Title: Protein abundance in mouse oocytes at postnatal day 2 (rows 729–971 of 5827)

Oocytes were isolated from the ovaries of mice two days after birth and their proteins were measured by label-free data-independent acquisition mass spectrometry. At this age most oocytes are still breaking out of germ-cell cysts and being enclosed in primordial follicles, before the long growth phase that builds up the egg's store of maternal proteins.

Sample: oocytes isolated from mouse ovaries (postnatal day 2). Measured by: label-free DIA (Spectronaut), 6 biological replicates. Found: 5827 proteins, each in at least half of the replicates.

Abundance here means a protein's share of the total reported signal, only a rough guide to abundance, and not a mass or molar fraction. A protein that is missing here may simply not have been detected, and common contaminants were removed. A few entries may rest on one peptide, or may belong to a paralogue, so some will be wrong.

Hepatocyte growth factor-regulated tyrosine kinase substrate (Hgs): 0.027%; NADH dehydrogenase [ubiquinone] iron-sulfur protein 6, mitochondrial (Ndufs6): 0.027%; Density-regulated protein (Denr): 0.027%; High mobility group protein HMG-I/HMG-Y (Hmga1): 0.027%; Triosephosphate isomerase (Tpi1): 0.027%; Signal peptidase complex subunit 2 (Spcs2): 0.027%; N-acetylneuraminate-9-phosphate synthase (Nans): 0.027%; Tubulin beta-1 chain (Tubb1): 0.026%; Cytochrome c oxidase assembly factor 6 homolog (Coa6): 0.026%; Renin receptor (Atp6ap2): 0.026%; Zona pellucida sperm-binding protein 2 (Zp2): 0.026%; F-actin-capping protein subunit alpha-2 (Capza2): 0.026%; U1 small nuclear ribonucleoprotein 70 kDa (Snrnp70): 0.026%; Hepatoma-derived growth factor-related protein 2 (Hdgfl2): 0.026%; FAS-associated factor 1 (Faf1): 0.026%; Probable ATP-dependent RNA helicase DDX17 (Ddx17): 0.026%; cAMP-dependent protein kinase catalytic subunit beta (Prkacb): 0.026%; Tubulin beta-2A chain (Tubb2a): 0.026%.
Eukaryotic translation initiation factor 6 (Eif6): 0.026%; Proteasomal ubiquitin receptor ADRM1 (Adrm1): 0.026%; Solute carrier organic anion transporter family member 3A1 (Slco3a1): 0.026%; Aldo-keto reductase family 1 member A1 (Akr1a1): 0.026%; Electron transfer flavoprotein subunit alpha, mitochondrial (Etfa): 0.026%; Ras-related protein Rab-5C (Rab5c): 0.026%; Ubiquitin-like domain-containing CTD phosphatase 1 (Ublcp1): 0.026%; Nucleoprotein TPR (Tpr): 0.026%; PAX3- and PAX7-binding protein 1 (Paxbp1): 0.026%; U5 small nuclear ribonucleoprotein 200 kDa helicase (Snrnp200): 0.026%; Lamin-B2 (Lmnb2): 0.026%; Copine-3 (Cpne3): 0.026%; Probable ATP-dependent RNA helicase DDX46 (Ddx46): 0.026%; Long-chain specific acyl-CoA dehydrogenase, mitochondrial (Acadl): 0.026%; Flap endonuclease 1 (Fen1): 0.026%; Thymosin beta-4 (Tmsb4x): 0.026%; Caprin-2 (Caprin2): 0.026%; NADH dehydrogenase [ubiquinone] 1 subunit C2 (Ndufc2): 0.025%.
NHP2-like protein 1 (Snu13): 0.025%; DNA replication licensing factor MCM2 (Mcm2): 0.025%; Large ribosomal subunit protein P1 (Rplp1): 0.025%; Serine hydroxymethyltransferase, mitochondrial (Shmt2): 0.025%; Transducin beta-like protein 2 (Tbl2): 0.025%; NADH dehydrogenase [ubiquinone] 1 alpha subcomplex subunit 5 (Ndufa5): 0.025%; E3 ubiquitin-protein ligase RBX1 (Rbx1): 0.025%; Adenosine kinase (Adk): 0.025%; ATP synthase F(0) complex subunit 8 (Mtatp8): 0.025%; Serine/threonine-protein phosphatase 2A catalytic subunit beta isoform (Ppp2cb): 0.025%; Elongator complex protein 3 (Elp3): 0.025%; Importin subunit alpha-7 (Kpna6): 0.025%; Vinculin (Vcl): 0.025%; Nucleolar and coiled-body phosphoprotein 1 (Nolc1): 0.025%; Tubulin beta-4A chain (Tubb4a): 0.025%; Presenilin-associated rhomboid-like protein, mitochondrial (Parl): 0.025%; Small ribosomal subunit protein mS26 (Mrps26): 0.025%; YTH domain-containing family protein 2 (Ythdf2): 0.025%.
ADP-ribosylation factor-like protein 1 (Arl1): 0.025%; Vesicle-fusing ATPase (Nsf): 0.025%; MYG1 exonuclease (Myg1): 0.025%; DNA mismatch repair protein Msh2 (Msh2): 0.025%; Tripeptidyl-peptidase 2 (Tpp2): 0.025%; V-type proton ATPase subunit H (Atp6v1h): 0.025%; UTP--glucose-1-phosphate uridylyltransferase (Ugp2): 0.025%; AP-1 complex subunit beta-1 (Ap1b1): 0.025%; Eukaryotic translation initiation factor 4E transporter (Eif4enif1): 0.025%; U1 small nuclear ribonucleoprotein A (Snrpa): 0.025%; Prelamin-A/C (Lmna): 0.025%; NADH dehydrogenase [ubiquinone] 1 beta subcomplex subunit 2, mitochondrial (Ndufb2): 0.025%; Nexilin (Nexn): 0.024%; Eukaryotic translation initiation factor 4E (Eif4e): 0.024%; ADP-ribosylation factor-like protein 3 (Arl3): 0.024%; Aminoacyl tRNA synthase complex-interacting multifunctional protein 2 (Aimp2): 0.024%; Transmembrane 9 superfamily member 4 (Tm9sf4): 0.024%; Methylated-DNA--protein-cysteine methyltransferase (Mgmt): 0.024%.
NAD kinase 2, mitochondrial (Nadk2): 0.024%; Isoamyl acetate-hydrolyzing esterase 1 homolog (Iah1): 0.024%; Epithelial splicing regulatory protein 1 (Esrp1): 0.024%; Cathepsin D (Ctsd): 0.024%; Leucine--tRNA ligase, cytoplasmic (Lars1): 0.024%; Histone H2AX (H2ax): 0.024%; KRR1 small subunit processome component homolog (Krr1): 0.024%; Predicted gene 4297 (Gm4297): 0.024%; Calmodulin-regulated spectrin-associated protein 3 (Camsap3): 0.024%; NADH dehydrogenase [ubiquinone] iron-sulfur protein 8, mitochondrial (Ndufs8): 0.024%; Cytoplasmic dynein 1 intermediate chain 2 (Dync1i2): 0.024%; Neurolysin, mitochondrial (Nln): 0.024%; Metastasis-associated protein MTA3 (Mta3): 0.024%; U6 snRNA-associated Sm-like protein LSm3 (Lsm3): 0.024%; Malate dehydrogenase, cytoplasmic (Mdh1): 0.024%; Eukaryotic translation initiation factor 1b (Eif1b): 0.024%; Chromodomain-helicase-DNA-binding protein 4 (Chd4): 0.024%; Syntaxin-12 (Stx12): 0.024%.
Ubiquinone biosynthesis monooxygenase COQ6, mitochondrial (Coq6): 0.024%; DAZ-associated protein 1 (Dazap1): 0.024%; ATP synthase F(1) complex subunit epsilon, mitochondrial (Atp5f1e): 0.024%; Inosine-5'-monophosphate dehydrogenase 2 (Impdh2): 0.024%; Serine/arginine-rich splicing factor 3 (Srsf3): 0.024%; Sorting nexin-6 (Snx6): 0.024%; PEST proteolytic signal-containing nuclear protein (Pcnp): 0.024%; Splicing factor 3A subunit 2 (Sf3a2): 0.024%; COP9 signalosome complex subunit 3 (Cops3): 0.024%; RNA-binding protein 39 (Rbm39): 0.024%; Ubiquitin-conjugating enzyme E2 N (Ube2n): 0.024%; Multifunctional methyltransferase subunit TRM112-like protein (Trmt112): 0.024%; m7GpppX diphosphatase (Dcps): 0.024%; Endoplasmic reticulum resident protein 44 (Erp44): 0.024%; Choline dehydrogenase, mitochondrial (Chdh): 0.024%; NADH dehydrogenase [ubiquinone] 1 alpha subcomplex subunit 12 (Ndufa12): 0.023%; Proteasome adapter and scaffold protein ECM29 (Ecpas): 0.023%; E3 ubiquitin-protein ligase UBR4 (Ubr4): 0.023%.
Lysophospholipid acyltransferase 5 (Lpcat3): 0.023%; Chromobox protein homolog 3 (Cbx3): 0.023%; Cytochrome P450 20A1 (Cyp20a1): 0.023%; Cytoplasmic polyadenylation element-binding protein 1 (Cpeb1): 0.023%; Cyclin-dependent kinase inhibitor 1B (Cdkn1b): 0.023%; Signal peptidase complex catalytic subunit SEC11A (Sec11a): 0.023%; Kinesin-like protein KIF2A (Kif2a): 0.023%; Serine/threonine-protein phosphatase 6 catalytic subunit (Ppp6c): 0.023%; GDP-mannose 4,6 dehydratase (Gmds): 0.023%; Glucose 1,6-bisphosphate synthase (Pgm2l1): 0.023%; Prostaglandin reductase 2 (Ptgr2): 0.023%; ATP-binding cassette sub-family F member 1 (Abcf1): 0.023%; Coatomer subunit epsilon (Cope): 0.023%; Mitochondrial pyruvate carrier 1 (Mpc1): 0.023%; Peroxiredoxin-5, mitochondrial (Prdx5): 0.023%; Ras-related protein Rab-6A (Rab6a): 0.023%; Twinfilin-1 (Twf1): 0.023%; Galactose-3-O-sulfotransferase 4 (Gal3st4): 0.023%.
Thioredoxin domain-containing protein 17 (Txndc17): 0.023%; Protein DDI1 homolog 2 (Ddi2): 0.022%; Protein arginine N-methyltransferase 1 (Prmt1): 0.022%; Elongator complex protein 1 (Elp1): 0.022%; Pyridoxal-dependent decarboxylase domain-containing protein 1 (Pdxdc1): 0.022%; Serine/arginine repetitive matrix protein 1 (Srrm1): 0.022%; Destrin (Dstn): 0.022%; COP9 signalosome complex subunit 6 (Cops6): 0.022%; Transcription initiation factor IIB (Gtf2b): 0.022%; Src substrate cortactin (Cttn): 0.022%; Protein FAM131A (Fam131a): 0.022%; Phosphatidate cytidylyltransferase, mitochondrial (Tamm41): 0.022%; Tubulin beta-5 chain (Tubb5): 0.022%; NADH dehydrogenase [ubiquinone] 1 alpha subcomplex subunit 6 (Ndufa6): 0.022%; ATP synthase subunit gamma (Atp5c1): 0.022%; Histone-binding protein RBBP7 (Rbbp7): 0.022%; Lysophosphatidylcholine acyltransferase 1 (Lpcat1): 0.022%; RNA-binding protein FXR1 (Fxr1): 0.022%.
Zinc finger B-box domain-containing protein 1 (Zbbx): 0.022%; Cytochrome b-c1 complex subunit 8 (Uqcrq): 0.022%; ELAV-like protein 1 (Elavl1): 0.022%; Peptidyl-prolyl cis-trans isomerase NIMA-interacting 4 (Pin4): 0.022%; Hsp90 co-chaperone Cdc37 (Cdc37): 0.022%; Elongator complex protein 2 (Elp2): 0.022%; Coronin-1B (Coro1b): 0.022%; ATP-binding cassette sub-family F member 3 (Abcf3): 0.022%; Golgi reassembly-stacking protein 2 (Gorasp2): 0.022%; Ribonuclease T2-A (Rnaset2a/Rnaset2b): 0.022%; Replication protein A 32 kDa subunit (Rpa2): 0.022%; Vacuolar protein sorting-associated protein 45 (Vps45): 0.022%; Carbonyl reductase [NADPH] 1 (Cbr1): 0.022%; Rab GTPase-activating protein 1 (Rabgap1): 0.022%; Nucleoporin NUP188 (Nup188): 0.022%; Lymphokine-activated killer T-cell-originated protein kinase (Pbk): 0.022%; FAS-associated factor 2 (Faf2): 0.022%; MICOS complex subunit Mic19 (Chchd3): 0.022%.
Centromere/kinetochore protein zw10 homolog (Zw10): 0.022%; B-cell receptor-associated protein 31 (Bcap31): 0.022%; Serrate RNA effector molecule homolog (Srrt): 0.022%; Tumor protein 63 (Tp63): 0.022%; Calcyclin-binding protein (Cacybp): 0.022%; 26S proteasome non-ATPase regulatory subunit 4 (Psmd4): 0.022%; Replication factor C subunit 5 (Rfc5): 0.022%; 17S U2 SnRNP complex component HTATSF1 (Htatsf1): 0.022%; NAD(P)H-hydrate epimerase (Naxe): 0.022%; Leucine-rich repeat-containing protein 40 (Lrrc40): 0.022%; Methylmalonate-semialdehyde/malonate-semialdehyde dehydrogenase [acylating], mitochondrial (Aldh6a1): 0.022%; Actin-related protein 3 (Actr3): 0.022%; Tether containing UBX domain for GLUT4 (Aspscr1): 0.022%; DnaJ homolog subfamily C member 7 (Dnajc7): 0.022%; Adenylyl cyclase-associated protein 1 (Cap1): 0.022%; Reproductive homeobox 2A (Rhox2a): 0.021%; A-kinase anchor protein 12 (Akap12): 0.021%; Cytosolic 5'-nucleotidase 3A (Nt5c3a): 0.021%.
Casein kinase II subunit beta (Csnk2b): 0.021%; ATP-dependent Clp protease proteolytic subunit, mitochondrial (Clpp): 0.021%; UDP-N-acetylglucosamine--peptide N-acetylglucosaminyltransferase 110 kDa subunit (Ogt): 0.021%; Biogenesis of lysosome-related organelles complex 1 subunit 5 (Bloc1s5): 0.021%; Protein transport protein Sec23A (Sec23a): 0.021%; Signal recognition particle 9 kDa protein (Srp9): 0.021%; Diablo IAP-binding mitochondrial protein (Diablo): 0.021%; Presequence protease, mitochondrial (Pitrm1): 0.021%; Nuclear transcription factor, X-box-binding-like 1 (Nfxl1): 0.021%; Syntaxin-17 (Stx17): 0.021%; ATP synthase F(0) complex subunit e, mitochondrial (Atp5me): 0.021%; Eukaryotic translation initiation factor 1A, X-chromosomal (Eif1ax): 0.021%; Eukaryotic translation initiation factor 3 subunit G (Eif3g): 0.021%; Translin (Tsn): 0.021%; Reticulon-3 (Rtn3): 0.021%; Small nuclear ribonucleoprotein Sm D3 (Snrpd3): 0.021%; Paraspeckle component 1 (Pspc1): 0.021%; Proteasome assembly chaperone 1 (Psmg1): 0.021%.
Mitochondrial import inner membrane translocase subunit Tim23 (Timm23): 0.021%; Serine/arginine-rich splicing factor 10 (Srsf10): 0.021%; RNA binding motif protein, X-linked-like-1 (Rbmxl1): 0.021%; Ras-related protein Rap-1A (Rap1a): 0.021%; Cation-independent mannose-6-phosphate receptor (Igf2r): 0.021%; Splicing factor 3B subunit 6 (Sf3b6): 0.021%; Alanyl-tRNA editing protein Aarsd1 (Aarsd1): 0.021%; N(G),N(G)-dimethylarginine dimethylaminohydrolase 1 (Ddah1): 0.021%; DNA repair nuclease/redox regulator APEX1 (Apex1): 0.021%; Tricarboxylate transport protein, mitochondrial (Slc25a1): 0.021%; MICOS complex subunit Mic26 (Apoo): 0.021%; Galectin-1 (Lgals1): 0.021%; Clathrin light chain B (Cltb): 0.02%; Spliceosome-associated protein CWC15 homolog (Cwc15): 0.02%; DNA replication licensing factor MCM5 (Mcm5): 0.02%; Kinesin-like protein KIF1A (Kif1a): 0.02%; Splicing factor U2AF 65 kDa subunit (U2af2): 0.02%; YEATS domain-containing protein 4 (Yeats4): 0.02%.
Activated RNA polymerase II transcriptional coactivator p15 (Sub1): 0.02%; Electron transfer flavoprotein subunit beta (Etfb): 0.02%; Cytochrome c oxidase subunit 7A2-like, mitochondrial (Cox7a2l): 0.02%; Phosphoribosylformylglycinamidine synthase (Pfas): 0.02%; V-type proton ATPase catalytic subunit A (Atp6v1a): 0.02%; Coiled-coil domain-containing protein 25 (Ccdc25): 0.02%; Centromere protein V (Cenpv): 0.02%; Queuosine 5'-phosphate N-glycosylase/hydrolase (QNG1): 0.02%; Serine-threonine kinase receptor-associated protein (Strap): 0.02%; Bifunctional UDP-N-acetylglucosamine 2-epimerase/N-acetylmannosamine kinase (Gne): 0.02%; NADH dehydrogenase [ubiquinone] 1 beta subcomplex subunit 5, mitochondrial (Ndufb5): 0.02%; Heterogeneous nuclear ribonucleoprotein R (Hnrnpr): 0.02%; Charged multivesicular body protein 5 (Chmp5): 0.02%; CUGBP Elav-like family member 2 (Celf2): 0.02%; DNA-directed RNA polymerases I, II, and III subunit RPABC1 (Polr2e): 0.02%; Probable arginine--tRNA ligase, mitochondrial (Rars2): 0.02%; Chloride intracellular channel protein 4 (Clic4): 0.02%; Complement component 1 Q subcomponent-binding protein, mitochondrial (C1qbp): 0.02%.
Importin subunit alpha-3 (Kpna4): 0.02%; Ras-related protein Rab-22A (Rab22a): 0.02%; Sorting nexin-5 (Snx5): 0.02%; 1-acyl-sn-glycerol-3-phosphate acyltransferase alpha (Agpat1): 0.02%; Vacuolar protein sorting-associated protein 4B (Vps4b): 0.02%; Ubiquitin-like FUBI-ribosomal protein eS30 fusion protein (Fau): 0.02%; Endoplasmic reticulum transmembrane helix translocase (Atp13a1): 0.02%; Serine/threonine-protein phosphatase PP1-gamma catalytic subunit (Ppp1cc): 0.02%; Splicing factor 3B subunit 5 (Sf3b5): 0.02%.